# Trypanosoma cruzi C4B63_47g55 (Putative eukaryotic translation initiation factor 5) [A0A2V2V991]

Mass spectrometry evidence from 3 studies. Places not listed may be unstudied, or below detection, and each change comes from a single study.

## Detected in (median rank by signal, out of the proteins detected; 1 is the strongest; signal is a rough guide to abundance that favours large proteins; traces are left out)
- cultured cells — #610 of 3200 (1 study)
- cultured cells (Trypanosoma cruzi with Rattus norvegicus) — #820 of 3100 (1 study)
- trypomastigotes — #910 of 2300 (1 study)

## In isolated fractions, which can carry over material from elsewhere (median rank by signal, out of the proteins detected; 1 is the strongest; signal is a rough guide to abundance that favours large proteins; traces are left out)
- cultured cells, soluble fraction — #480 of 2000 (1 study)

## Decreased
- metacyclic trypomastigotes vs epimastigotes [Trypanosoma cruzi Sylvio X10 metacyclic trypomastigotes purified from culture vs Trypanosoma cruzi Sylvio X10 epimastigotes from axenic culture]: 1.7-fold (n=4)
- amastigotes vs epimastigotes [Trypanosoma cruzi Sylvio X10 amastigotes purified from infected H9-C2 cardiomyocyte cultures vs Trypanosoma cruzi Sylvio X10 epimastigotes from axenic culture]: 1.4-fold (n=4)